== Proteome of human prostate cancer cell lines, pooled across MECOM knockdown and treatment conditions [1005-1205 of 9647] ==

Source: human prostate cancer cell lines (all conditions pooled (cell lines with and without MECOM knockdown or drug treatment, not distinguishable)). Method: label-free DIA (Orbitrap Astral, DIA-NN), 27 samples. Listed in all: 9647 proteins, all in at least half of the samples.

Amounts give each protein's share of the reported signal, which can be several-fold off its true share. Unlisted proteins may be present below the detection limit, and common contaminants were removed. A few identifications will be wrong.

- DHFR – Dihydrofolate reductase: 0.016%
- NMT1 – Glycylpeptide N-tetradecanoyltransferase 1: 0.016%
- CDC5L – Cell division cycle 5-like protein: 0.016%
- NSFL1C – NSFL1 cofactor p47: 0.016%
- OGDH – 2-oxoglutarate dehydrogenase complex component E1: 0.016%
- PMVK – Phosphomevalonate kinase: 0.016%
- ATXN10 – Ataxin-10: 0.016%
- FABP5 – Fatty acid-binding protein 5: 0.016%, found in 24 of 27
- NIPSNAP2 – Protein NipSnap homolog 2: 0.016%
- CPNE1 – Copine-1: 0.016%
- TMED5 – Transmembrane emp24 domain-containing protein 5: 0.016%
- RAB1A – Ras-related protein Rab-1A: 0.016%
- PNPO – Pyridoxine-5'-phosphate oxidase: 0.016%
- ABCE1 – ATP-binding cassette sub-family E member 1: 0.016%
- MRPL40 – Large ribosomal subunit protein mL40: 0.016%
- CTNND1 – Catenin delta-1: 0.016%
- SUCLA2 – Succinate--CoA ligase [ADP-forming] subunit beta, mitochondrial: 0.016%
- PLIN3 – Perilipin-3: 0.016%
- PSMD6 – 26S proteasome non-ATPase regulatory subunit 6: 0.016%
- BANF1 – Barrier-to-autointegration factor: 0.016%
- ARPC1A – Actin-related protein 2/3 complex subunit 1A: 0.016%
- PPIL1 – Peptidyl-prolyl cis-trans isomerase-like 1: 0.016%
- UBTF – Nucleolar transcription factor 1: 0.016%
- POLR2F – DNA-directed RNA polymerases I, II, and III subunit RPABC2: 0.016%
- UBQLN2 – Ubiquilin-2: 0.016%
- PREP – Prolyl endopeptidase: 0.016%
- ANXA4 – Annexin A4: 0.016%
- GSTM3 – Glutathione S-transferase Mu 3: 0.016%
- MTDH – Protein LYRIC: 0.016%
- FOLH1 – Glutamate carboxypeptidase 2: 0.016%
- LYPLA2 – Acyl-protein thioesterase 2: 0.015%
- CPOX – Oxygen-dependent coproporphyrinogen-III oxidase, mitochondrial: 0.015%
- SH3BGRL3 – SH3 domain-binding glutamic acid-rich-like protein 3: 0.015%
- UBA2 – SUMO-activating enzyme subunit 2: 0.015%
- USP7 – Ubiquitin carboxyl-terminal hydrolase 7: 0.015%
- IVD – Isovaleryl-CoA dehydrogenase, mitochondrial: 0.015%
- VBP1 – Prefoldin subunit 3: 0.015%
- TIMM44 – Mitochondrial import inner membrane translocase subunit TIM44: 0.015%
- ISYNA1 – Inositol-3-phosphate synthase 1: 0.015%
- AIP – AH receptor-interacting protein: 0.015%
- MYBBP1A – Myb-binding protein 1A: 0.015%
- MRPL37 – Large ribosomal subunit protein mL37: 0.015%
- BPNT1 – 3'(2'),5'-bisphosphate nucleotidase 1: 0.015%
- ADSS2 – Adenylosuccinate synthetase isozyme 2: 0.015%
- POR – NADPH--cytochrome P450 reductase: 0.015%
- TOR1AIP1 – Torsin-1A-interacting protein 1: 0.015%
- TBCB – Tubulin-folding cofactor B: 0.015%
- CBS – Cystathionine beta-synthase: 0.015%
- HMGN5 – High mobility group nucleosome-binding domain-containing protein 5: 0.015%
- MTAP – S-methyl-5'-thioadenosine phosphorylase: 0.015%
- CTNNB1 – Catenin beta-1: 0.015%
- PDLIM1 – PDZ and LIM domain protein 1: 0.015%
- MYO1C – Unconventional myosin-Ic: 0.015%
- NDUFA9 – NADH dehydrogenase [ubiquinone] 1 alpha subcomplex subunit 9, mitochondrial: 0.015%
- DNM2 – Dynamin-2: 0.015%
- ENAH – Protein enabled homolog: 0.015%
- CAPN1 – Calpain-1 catalytic subunit: 0.015%
- ADISSP – Adipose-secreted signaling protein: 0.015%
- RANGAP1 – Ran GTPase-activating protein 1: 0.015%
- PC – Pyruvate carboxylase, mitochondrial: 0.015%
- DBN1 – Drebrin: 0.015%
- RAD21 – Double-strand-break repair protein rad21 homolog: 0.015%
- BCAS2 – Pre-mRNA-splicing factor SPF27: 0.015%
- VPS4B – Vacuolar protein sorting-associated protein 4B: 0.015%
- HSD17B12 – Very-long-chain 3-oxoacyl-CoA reductase: 0.015%
- RANBP6 – Ran-binding protein 6: 0.015%
- MRPL19 – Large ribosomal subunit protein bL19m: 0.015%
- NES – Nestin: 0.015%
- S100A11 – Protein S100-A11: 0.015%
- UBXN1 – UBX domain-containing protein 1: 0.015%
- AKR7A2 – Aflatoxin B1 aldehyde reductase member 2: 0.015%
- NOP16 – Nucleolar protein 16: 0.015%
- PPP2R2A – Serine/threonine-protein phosphatase 2A 55 kDa regulatory subunit B alpha isoform: 0.015%
- NDUFA6 – NADH dehydrogenase [ubiquinone] 1 alpha subcomplex subunit 6: 0.015%
- DNAJB1 – DnaJ homolog subfamily B member 1: 0.015%
- EIF3L – Eukaryotic translation initiation factor 3 subunit L: 0.015%
- RPRD1B – Regulation of nuclear pre-mRNA domain-containing protein 1B: 0.015%
- MRPL38 – Large ribosomal subunit protein mL38: 0.015%
- CCDC124 – Coiled-coil domain-containing protein 124: 0.015%
- GTPBP4 – GTP-binding protein 4: 0.015%
- USO1 – General vesicular transport factor p115: 0.015%
- ACTN2 – Alpha-actinin-2: 0.015%
- NDUFS8 – NADH dehydrogenase [ubiquinone] iron-sulfur protein 8, mitochondrial: 0.015%
- HACD3 – Very-long-chain (3R)-3-hydroxyacyl-CoA dehydratase 3: 0.015%
- NUCB2 – Nucleobindin-2: 0.015%
- APOO – MICOS complex subunit MIC26: 0.015%
- CHORDC1 – Cysteine and histidine-rich domain-containing protein 1: 0.015%
- UQCR10 – Cytochrome b-c1 complex subunit 9: 0.015%
- CAPZA2 – F-actin-capping protein subunit alpha-2: 0.015%
- AK1 – Adenylate kinase isoenzyme 1: 0.015%
- SMU1 – WD40 repeat-containing protein SMU1: 0.015%
- SGTA – Small glutamine-rich tetratricopeptide repeat-containing protein alpha: 0.015%
- OAT – Ornithine aminotransferase, mitochondrial: 0.015%
- DBI – Acyl-CoA-binding protein: 0.015%
- EIF3J – Eukaryotic translation initiation factor 3 subunit J: 0.015%
- RTN3 – Reticulon-3: 0.014%
- OGA – Protein O-GlcNAcase: 0.014%
- NAA10 – N-alpha-acetyltransferase 10: 0.014%
- PRPF6 – Pre-mRNA-processing factor 6: 0.014%
- VAPB – Vesicle-associated membrane protein-associated protein B/C: 0.014%
- PRMT5 – Protein arginine N-methyltransferase 5: 0.014%
- CISD2 – CDGSH iron-sulfur domain-containing protein 2: 0.014%
- CSTF2T – Cleavage stimulation factor subunit 2 tau variant: 0.014%
- MYEF2 – Myelin expression factor 2: 0.014%
- TUBG1 – Tubulin gamma-1 chain: 0.014%
- CTNNBL1 – Beta-catenin-like protein 1: 0.014%
- SRP72 – Signal recognition particle subunit SRP72: 0.014%
- NUTF2 – Nuclear transport factor 2: 0.014%
- SNRPA – U1 small nuclear ribonucleoprotein A: 0.014%
- THEM6 – Protein THEM6: 0.014%
- TMCO1 – Calcium load-activated calcium channel: 0.014%
- EPCAM – Epithelial cell adhesion molecule: 0.014%
- SPCS2 – Signal peptidase complex subunit 2: 0.014%
- YBX3 – Y-box-binding protein 3: 0.014%
- PRPF40A – Pre-mRNA-processing factor 40 homolog A: 0.014%
- MYO19 – Unconventional myosin-XIX: 0.014%
- TPPP3 – Tubulin polymerization-promoting protein family member 3: 0.014%, found in 20 of 27
- GALK1 – Galactokinase: 0.014%
- CTBP1 – C-terminal-binding protein 1: 0.014%
- NUP93 – Nuclear pore complex protein Nup93: 0.014%
- NAT10 – RNA cytidine acetyltransferase: 0.014%
- PITPNB – Phosphatidylinositol transfer protein beta isoform: 0.014%
- SEC13 – Protein SEC13 homolog: 0.014%
- MRPL23 – Large ribosomal subunit protein uL23m: 0.014%
- PBRM1 – Protein polybromo-1: 0.014%
- RPL37A – Large ribosomal subunit protein eL43: 0.014%
- UGP2 – UTP--glucose-1-phosphate uridylyltransferase: 0.014%
- MDC1 – Mediator of DNA damage checkpoint protein 1: 0.014%
- VIM – Vimentin: 0.014%, found in 25 of 27
- BOP1 – Ribosome biogenesis protein BOP1: 0.014%
- SPCS3 – Signal peptidase complex subunit 3: 0.014%
- DRG1 – Developmentally-regulated GTP-binding protein 1: 0.014%
- PMPCB – Mitochondrial-processing peptidase subunit beta: 0.014%
- ACACA – Acetyl-CoA carboxylase 1: 0.014%
- DHCR24 – Delta(24)-sterol reductase: 0.014%
- GATD3 – Glutamine amidotransferase-like class 1 domain-containing protein 3, mitochondrial: 0.014%
- DPYSL5 – Dihydropyrimidinase-related protein 5: 0.014%
- ISOC1 – Isochorismatase domain-containing protein 1: 0.014%
- NSDHL – Sterol-4-alpha-carboxylate 3-dehydrogenase, decarboxylating: 0.014%
- MRPL24 – Large ribosomal subunit protein uL24m: 0.014%
- RAD18 – E3 ubiquitin-protein ligase RAD18: 0.014%
- RBPJ – Recombining binding protein suppressor of hairless: 0.014%
- BROX – BRO1 domain-containing protein BROX: 0.014%
- ITGA2 – Integrin alpha-2: 0.014%
- RFC5 – Replication factor C subunit 5: 0.014%
- ARL1 – ADP-ribosylation factor-like protein 1: 0.014%
- LAD1 – Ladinin-1: 0.014%
- ACOT13 – Acyl-coenzyme A thioesterase 13: 0.014%
- NUP214 – Nuclear pore complex protein Nup214: 0.014%
- HM13 – Signal peptide peptidase: 0.014%
- RRP9 – U3 small nucleolar RNA-interacting protein 2: 0.014%
- WDR43 – WD repeat-containing protein 43: 0.014%
- RCN1 – Reticulocalbin-1: 0.014%
- C11orf54 – Ester hydrolase C11orf54: 0.014%
- NCLN – BOS complex subunit NCLN: 0.014%
- IDH3B – Isocitrate dehydrogenase [NAD] subunit beta, mitochondrial: 0.014%
- ATXN2L – Ataxin-2-like protein: 0.014%
- PNN – Pinin: 0.014%
- WDR36 – WD repeat-containing protein 36: 0.014%
- CHERP – Calcium homeostasis endoplasmic reticulum protein: 0.014%
- CSK – Tyrosine-protein kinase CSK: 0.013%
- SMN1 – Survival motor neuron protein: 0.013%
- DTYMK – Thymidylate kinase: 0.013%
- AKT1 – RAC-alpha serine/threonine-protein kinase: 0.013%
- TFAM – Transcription factor A, mitochondrial: 0.013%
- AP2M1 – AP-2 complex subunit mu: 0.013%
- ERGIC1 – Endoplasmic reticulum-Golgi intermediate compartment protein 1: 0.013%
- EBNA1BP2 – Probable rRNA-processing protein EBP2: 0.013%
- TLN1 – Talin-1: 0.013%
- GAMT – Guanidinoacetate N-methyltransferase: 0.013%
- NIT2 – Omega-amidase NIT2: 0.013%
- IARS2 – Isoleucine--tRNA ligase, mitochondrial: 0.013%
- SLC1A5 – Neutral amino acid transporter B(0): 0.013%
- CFL2 – Cofilin-2: 0.013%
- PMM2 – Phosphomannomutase 2: 0.013%
- GNPNAT1 – Glucosamine 6-phosphate N-acetyltransferase: 0.013%
- NHP2 – H/ACA ribonucleoprotein complex subunit 2: 0.013%
- ELOB – Elongin-B: 0.013%
- DNAJC3 – DnaJ homolog subfamily C member 3: 0.013%
- STMN2 – Stathmin-2: 0.013%
- CHTOP – Chromatin target of PRMT1 protein: 0.013%
- DDAH2 – Putative hydrolase DDAH2: 0.013%
- ETHE1 – Persulfide dioxygenase ETHE1, mitochondrial: 0.013%
- SEC61G – Protein transport protein Sec61 subunit gamma: 0.013%
- LACTB2 – Endoribonuclease LACTB2: 0.013%
- DDX47 – Probable ATP-dependent RNA helicase DDX47: 0.013%
- ABCD3 – ATP-binding cassette sub-family D member 3: 0.013%
- CYB5R3 – NADH-cytochrome b5 reductase 3: 0.013%
- UPF1 – Regulator of nonsense transcripts 1: 0.013%
- RNPEP – Aminopeptidase B: 0.013%
- MRPS18A – Large ribosomal subunit protein mL66: 0.013%
- GMFB – Glia maturation factor beta: 0.013%
- SRI – Sorcin: 0.013%
- BCAT2 – Branched-chain-amino-acid aminotransferase, mitochondrial: 0.013%
- HEBP2 – Heme-binding protein 2: 0.013%
- SPTBN1 – Spectrin beta chain, non-erythrocytic 1: 0.013%, found in 26 of 27
- CPSF7 – Cleavage and polyadenylation specificity factor subunit 7: 0.013%
- ADI1 – Acireductone dioxygenase: 0.013%
- NOC2L – Nucleolar complex protein 2 homolog: 0.013%
- NAPA – Alpha-soluble NSF attachment protein: 0.013%
- CRKL – Crk-like protein: 0.013%